## Dnph1 (5-hydroxymethyl-dUMP N-hydrolase), Mus musculus

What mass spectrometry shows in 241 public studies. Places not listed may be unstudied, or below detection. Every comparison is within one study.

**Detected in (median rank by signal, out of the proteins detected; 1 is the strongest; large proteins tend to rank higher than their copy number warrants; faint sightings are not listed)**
MIN6 cells [rank 180 of 8300 (1 study)]
pancreatic cancer organoids [rank 600 of 5100 (1 study)]
Hoxb8 progenitor cells [rank 630 of 4800 (1 study)]
pancreatic cancer cells [rank 830 of 7100 (1 study)]
RIL-175 cells [rank 550 of 1900 (1 study)]
lung adenocarcinoma cells [rank 970 of 5500 (1 study)]
BV-2 cells [rank 1100 of 6100 (4 studies, 640 to 1100)]
primary myoblasts [rank 1100 of 6000 (1 study)]
Ba/F3 cells [rank 1100 of 4900 (3 studies, 960 to 1300)]
C2C12 myoblasts [rank 680 of 1700 (1 study)]
LM3 cells [rank 1300 of 5800 (1 study)]
spermatocytes [rank 1500 of 7000 (1 study)]
preMegE bone marrow progenitors [rank 1200 of 4200 (1 study)]
hematopoietic progenitor cells [rank 1600 of 6600 (1 study)]
embryo [rank 1500 of 5700 (1 study)]
BMA3.1A7 cells [rank 1500 of 5500 (1 study)]
embryonic cerebral cortex [rank 1500 of 6200 (2 studies, 1200 to 1900)]
Pfa1 cells [rank 1300 of 4100 (1 study)]
Hoxb8-FL cells [rank 1000 of 2600 (1 study)]
neocortex [rank 1400 of 5100 (1 study)]
Hepa 1-6 cells [rank 1600 of 6100 (2 studies, 570 to 2700)]
CD4+ T cells [rank 1700 of 6700 (4 studies, 1200 to 4700)]
head [rank 1600 of 5800 (1 study)]
preCFU-E bone marrow progenitors [rank 1400 of 4400 (1 study)]
round spermatids [rank 1700 of 6100 (2 studies, 1300 to 2100)]
colon (Mus musculus with Citrobacter rodentium) [rank 1500 of 4700 (1 study)]
neural stem cells [rank 1800 of 6500 (2 studies, 1400 to 2100)]
LSK hematopoietic stem and progenitor cells [rank 860 of 1500 (1 study)]
posterior presomitic mesoderm [rank 1900 of 7400 (1 study)]
blood progenitor cells [rank 2000 of 8300 (1 study)]
spermatogonia [rank 1800 of 5900 (2 studies, 1500 to 2100)]
immortalized bone marrow-derived macrophages [rank 1700 of 5100 (3 studies, 1500 to 2900)]
anterior presomitic mesoderm [rank 2000 of 7500 (1 study)]
somites [rank 2100 of 7500 (1 study)]
GT1-7 cells [rank 1400 of 3700 (1 study)]
MutuDC cells [rank 1900 of 6400 (1 study)]
AML cells [rank 1800 of 5600 (1 study)]
cancer-associated fibroblasts [rank 1800 of 5500 (1 study)]
J774A.1 cells [rank 1900 of 5900 (1 study)]
mammary tumor cells [rank 1300 of 2700 (1 study)]
reticulocytes [rank 1100 of 2000 (1 study)]
spinal cord stem cell cultures [rank 2200 of 7700 (1 study)]
RAW264.7 cells [rank 1800 of 5300 (3 studies, 1800 to 2600)]
NCU10K cells [rank 1500 of 3600 (1 study)]
renal proximal tubule cells [rank 1100 of 2000 (1 study)]
testis [rank 2100 of 6600 (6 studies, 1700 to 3800)]
activated splenocytes [rank 1800 of 5000 (1 study)]
lung tumor [rank 2000 of 5500 (1 study)]
MPC3 cells [rank 1300 of 2500 (1 study)]
small cell lung cancer cells [rank 2000 of 5700 (1 study)]
glomerulus [rank 2100 of 6300 (3 studies, 1700 to 2500)]
retinal progenitor cells [rank 1800 of 4700 (1 study)]
peritoneal macrophages [rank 2300 of 6800 (1 study)]
Neuro-2a cells [rank 2000 of 5200 (4 studies, 740 to 3200)]
pre-B cells [rank 1500 of 3100 (1 study)]
Hoxb8-derived neutrophils [rank 1800 of 3900 (1 study)]
cortical cultures (Mus musculus with Human alphaherpesvirus 1) [rank 1800 of 4100 (1 study)]
neural progenitor cells [rank 1400 of 2400 (1 study)]
pancreatic epithelial cells [rank 2100 of 5400 (1 study)]
CD8+ T cells [rank 2300 of 6800 (9 studies, middle half 2000 to 3300)]
ovary [rank 2400 of 6900 (2 studies, 1100 to 3600)]
bone marrow inflammatory monocytes [rank 2400 of 6700 (1 study)]
cortical cultures [rank 1900 of 4200 (1 study)]
KPK cells [rank 1800 of 3700 (1 study)]
bone marrow pro/pre-B cells [rank 1900 of 4200 (1 study)]
muscle satellite cells [rank 1600 of 2700 (1 study)]
fetal liver HSPCs [rank 1900 of 3800 (1 study)]
skeletal muscle [rank 1800 of 3200 (4 studies, 1100 to 4900)]
cytotoxic T cells [rank 2500 of 6600 (5 studies, 2100 to 2600)]
Th2 cells [rank 2600 of 7100 (1 study)]
CT26 cells [rank 1400 of 2100 (1 study)]
immortalized macrophages [rank 2200 of 4900 (1 study)]
embryonic fibroblasts [rank 2600 of 6400 (19 studies, middle half 1800 to 3600)]
paw skin [rank 2700 of 6900 (2 studies, 2600 to 2900)]
RAW264.7 cells (Mus musculus with Streptococcus suis) [rank 1800 of 2800 (1 study)]
forearm bone [rank 2800 of 6400 (1 study)]
kidney [rank 2700 of 5700 (17 studies, middle half 1800 to 2800)]
kidney tubules [rank 2700 of 6100 (2 studies, 2700 to 2800)]
femur [rank 2800 of 6200 (1 study)]
thymus [rank 3200 of 7800 (3 studies, 1700 to 4700)]
pelvis [rank 2800 of 6100 (1 study)]
fibroblasts [rank 2900 of 6400 (2 studies, 2600 to 3100)]
mIMCD-3 cells [rank 2500 of 4700 (1 study)]
AML12 cells [rank 2300 of 4100 (3 studies, 1600 to 3100)]
T cells [rank 3000 of 6800 (2 studies, 1900 to 4200)]
iKras PDAC cells [rank 2600 of 5100 (1 study)]
osteoclasts [rank 2200 of 3400 (1 study)]
E0771 cells [rank 2900 of 6000 (1 study)]
blastocyst [rank 2500 of 4300 (2 studies, 2200 to 2700)]
NIH-3T3 cells [rank 2600 of 4900 (5 studies, 1700 to 4200)]
pancreas [rank 3500 of 7900 (1 study)]
bone marrow [rank 3500 of 7600 (2 studies, 2400 to 4600)]
induced regulatory T cells [rank 2500 of 3800 (1 study)]
liver [rank 3100 of 5400 (30 studies, middle half 2300 to 3600)]
MEF cells [rank 3000 of 5100 (1 study)]
bone marrow monocytes [rank 2700 of 4100 (1 study)]
B16-F10 cells [rank 3600 of 7400 (1 study)]
cortical neurons [rank 3100 of 5400 (3 studies, 3000 to 3500)]
cortical neurons (Mus musculus with West Nile virus) [rank 3000 of 4800 (1 study)]
embryonic stem cells [rank 3100 of 5000 (5 studies, 1700 to 4000)]
peritoneal exudate cells [rank 3100 of 4700 (1 study)]
cerebellum [rank 3100 of 4700 (2 studies, 2000 to 4100)]
muscle stem cells [rank 3700 of 6900 (1 study)]
intestine [rank 3900 of 7600 (3 studies, 2900 to 4600)]
NSC-34 cells [rank 3600 of 6300 (1 study)]
γδT17 cells [rank 3600 of 6100 (1 study)]
intestinal organoids [rank 3100 of 4600 (3 studies, 1700 to 4000)]
spleen [rank 4200 of 8100 (7 studies, 3100 to 5400)]
MH22a cells [rank 3700 of 6300 (1 study)]
preosteoclasts [rank 3600 of 5600 (1 study)]
colon [rank 4900 of 9400 (2 studies, 4200 to 5600)]
IMG microglial cells [rank 4400 of 7700 (2 studies, 3700 to 5100)]
heart [rank 4000 of 6000 (2 studies, 3000 to 5000)]
brain [rank 5000 of 9200 (2 studies, 4800 to 5100)]
hepatoma cells [rank 4800 of 8600 (1 study)]
spinal cord macrophages [rank 4800 of 8400 (1 study)]
N9 microglia [rank 4200 of 6300 (1 study)]
lymph node T cells [rank 4400 of 7000 (1 study)]
small intestine [rank 4200 of 6000 (2 studies, 3600 to 4700)]
bone marrow-derived macrophages [rank 4300 of 6300 (6 studies, 2600 to 4800)]
stomach [rank 4800 of 7700 (3 studies, 4800 to 5000)]
embryo head [rank 4800 of 7400 (1 study)]
ML-1 cells [rank 4800 of 7100 (1 study)]

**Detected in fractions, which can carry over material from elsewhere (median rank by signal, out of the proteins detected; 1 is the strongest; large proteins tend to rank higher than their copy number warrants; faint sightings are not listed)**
E0771 LM2 cells, plasma membrane [rank 72 of 3300 (1 study)]
MC38 cells, culture medium [rank 220 of 1800 (1 study)]
cancer-associated fibroblasts, culture medium [rank 910 of 3400 (1 study)]
kidney, nuclear extract [rank 1400 of 7200 (1 study)]
bone marrow, cytoplasm [rank 1500 of 7300 (1 study)]

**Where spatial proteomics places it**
cytoplasm [liver]

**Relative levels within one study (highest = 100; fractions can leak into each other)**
BV-2 cells 100, cultured microglia 3, microglia 2
kidney 100, liver 47, brain 37
bone marrow 100, kidney 94, spleen 76, liver 48, down to large intestine 26
paw skin 100, dorsal spinal cord 20, sciatic nerve 18
fractions of neural stem cells: cytosol 100, whole 60, nucleus 11

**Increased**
Cmtr1 conditional knockout vs control — naive CD4 T cells from mouse lymph nodes, FACS sorted and activated for 20 h on plate-bound anti-CD3 and anti-CD28 — 1.3x (n=4)
LPS + IL-4 stimulation vs naive — primary B cells from mouse lymph nodes, activated in culture — quantified only in LPS + IL-4 (n=3)
activated vs naive — primary B cells from mouse lymph nodes — quantified only in Activated control (n=3)
LPS and IL-4 (24 h) vs naive — CD19+ B cells sorted from lymph nodes of adult C57BL/6 mice — quantified only in LPS + IL-4 (n=3)
TLR9 ligand added vs none, in wild-type B cells stimulated with anti-IgM and anti-CD40 — splenic CD23+ B cells from mice, purified and stimulated in vitro — 1.4x (n=4)
TLR9 ligand added vs none, in Rock1 knockout B cells stimulated with anti-IgM and anti-CD40 — splenic CD23+ B cells from mice, purified and stimulated in vitro — 1.5x (n=4)
anti-CD40 (40 h) vs naive — B cells purified from lymph nodes of adult C57BL/6 mice — quantified only in CD40 (n=3)
anti-CD40 + IL-4 (40 h) vs naive — B cells purified from lymph nodes of adult C57BL/6 mice — quantified only in CD40 + IL-4 (n=3)
anti-IgM (40 h) vs naive — B cells purified from lymph nodes of adult C57BL/6 mice — quantified only in IgM (n=3)
anti-IgM + anti-CD40 (40 h) vs naive — B cells purified from lymph nodes of adult C57BL/6 mice — quantified only in IgM + CD40 (n=3); this study has 2 more such comparisons
blastocyst vs full-grown oocyte — blastocysts from C57BL/6J female x PWK/PhJ male mice, cultured in vitro from 8-cell embryos vs full-grown oocytes of C57BL/6J female mice — quantified only in Blastocyst (n=2)
leukemia with heterozygous mutant IL7R vs control pro/pre-B cells — sorted CD45-intermediate B220-intermediate IgM-negative pro- and pre-B cell precursors from bone marrow of mice — 1.6x (n=3)
Dot1l knockout vs wild type — mouse CD8 T cells activated and expanded in culture for 8 days — 1.6x (n=4)
SGC-0946 vs DMSO — mouse CD8 T cells activated and expanded in culture for 8 days — 1.6x (n=4)
CD3/CD28 stimulation for 48 h vs not stimulated, Foxk1 knockout — CD8+ T cells from wild-type mice — 16x (n=4)
day 3 vs day 0 of reprogramming, wild-type — mouse embryonic fibroblasts and early iPSC colonies during reprogramming with Yamanaka factors — 2.9x (n=3)
48 h of epiblast-like cell induction vs untreated — mouse embryonic stem cells (E14TG2a) differentiated towards epiblast-like cells — 1.8x (n=4)
72 h of epiblast-like cell induction vs untreated — mouse embryonic stem cells (E14TG2a) differentiated towards epiblast-like cells — 2.4x (n=4)
LPS (6 h) vs untreated — immortalized mouse macrophages (wild type) — 1.6x (n=3)
LPS (6 h) vs untreated, in MARCKS knockout cells — immortalized mouse macrophages with CRISPR MARCKS knockout — 1.5x (n=3)
4 weeks vs 1 week of age — kidney of C57BL/6J mice — 1.8x (n=10)
4 weeks vs 1 week of age — liver of C57BL/6J mice — 2.6x (n=10)
Ndufs4 knockout vs non-targeting control — allograft tumors of mouse melanoma cells grown in C57BL/6 mice — 1.8x (n=4)
anoxia vs normoxia, both in stiff collagen matrix — NIH 3T3 mouse fibroblasts embedded in 3D collagen type I matrices — 1.5x (n=3)

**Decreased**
trametinib plus nintedanib (7 days) vs untreated — secreted proteins in concentrated culture supernatant of mouse 9091 pancreatic cancer cells — 2.1x (n=3)
rapamycin vs no rapamycin, both with anti-IgM + anti-CD40 + IL-4 — primary B cells from mouse lymph nodes, activated in culture — 2x (n=3)
Compound 27 Elovl1 inhibitor (7 days) vs vehicle — membrane fraction of bone marrow cells from INR leukemic mice co-cultured with bone marrow endothelial cells — 2.5x (n=3)
4 weeks vs 1 week of age — brain of C57BL/6J mice — 1.7x (n=9)
PD184352 (2 uM) vs no inhibitor, both GP33-stimulated for 24 h — CD8 T cells sorted from lymph nodes of P14 TCR-transgenic mice after in vitro peptide stimulation — 2.4x (n=3)
CYLD-deficient vs wild-type, day 3 of reprogramming — mouse embryonic fibroblasts and early iPSC colonies during reprogramming with Yamanaka factors — 2.8x (n=3)
CYLD-deficient vs wild-type, day 4 of reprogramming — mouse embryonic fibroblasts and early iPSC colonies during reprogramming with Yamanaka factors — 2.1x (n=3)
day 4 neutrophils vs day 0 progenitors, control cells — neutrophils differentiated from mouse Hoxb8 cells for 4 days vs mouse Hoxb8 cell-derived progenitors, before differentiation — 3.3x (n=3)
Pam3CSK4 priming then transfected Kdo2-lipid A vs untreated — immortalized bone-marrow-derived macrophages from mice — 1.6x (n=3)
postnatal day 1 vs embryonic day 15.5, wild type — whole lenses of postnatal day 1 C57BL/6J mice vs whole lenses of embryonic day 15.5 C57BL/6J mice — 1.4x (n=3)
hepatocyte Tsc1 knockout vs wild type — livers of adult female mice after 24 h fasting — 1.5x (n=4)
hepatocyte Tsc1 knockout with RagA GTP vs wild type — livers of adult female mice after 24 h fasting — 1.6x (n=4)
osmotic stress (sucrose 450 mosm/L, 24 h) vs control medium, both mock transfected — mouse embryonic fibroblast (MEF) cells — 2.1x (n=5)
E15.5 vs E14 — neocortex lysate of CD-1 mice — 1.6x (n=3)
24 h 2D culture of primary hepatocytes vs whole liver — primary hepatocytes isolated from liver of adult male C57BL/6NTac mice and 2D-cultured vs liver of adult male C57BL/6NTac mice — 2.7x (n=8)
ERK inhibitor (24 h) vs DMSO — primary myoblasts isolated from mouse gastrocnemius muscle and expanded in culture — quantified only in DMSO control (n=3)
imiquimod with vehicle gel vs vehicle gel only — back skin of adult mice — 1.5x (n=6)
early pachytene vs zygotene spermatocytes — sorted male germ cells from mouse testis — 1.6x (n=3)
4 weeks vs 1 week of age — spleen of C57BL/6J mice — 1.9x (n=10)
Stra8-Cre Rnu11 (U11 snRNA) knockout vs control — testes of postnatal day 14 mice — 1.6x (n=3)

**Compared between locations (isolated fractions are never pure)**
kidney vs brain — Mus musculus — 2.7x higher (n=2)
kidney vs liver, ZT4 — Mus musculus nuclear extract — 6.6x higher (n=3)
kidney vs liver, ZT7 — Mus musculus nuclear extract — 5.7x higher (n=3)
lung vs liver, ZT10 — Mus musculus nuclear extract — 4.7x lower (n=3)
nucleus vs whole cell input — mouse neural stem cells — 5.4x lower (n=4)
nucleus vs cytosol — mouse neural stem cells — 9x lower (n=4)
thymus vs spleen — Mus musculus — quantified only in thymus (n=3)